**Sus scrofa LIPG – Lipase G, endothelial type**

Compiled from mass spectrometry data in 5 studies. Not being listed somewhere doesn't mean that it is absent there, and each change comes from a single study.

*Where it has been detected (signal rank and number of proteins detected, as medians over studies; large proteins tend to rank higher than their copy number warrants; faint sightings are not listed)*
* blood plasma: #360 of 1000 (1 study)
* anterior pituitary cells: #3600 of 6400 (1 study)
* pancreatic ductal organoids: #5400 of 8300 (1 study)

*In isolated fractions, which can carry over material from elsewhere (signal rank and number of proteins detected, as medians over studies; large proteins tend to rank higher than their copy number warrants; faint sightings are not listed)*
* blood plasma, depleted of abundant proteins: #330 of 1100 (1 study)

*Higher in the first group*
* endpoint after lavage and harmful ventilation vs before injury — lung biopsies of anaesthetised Yorkshire pigs — 3.7-fold (n=2)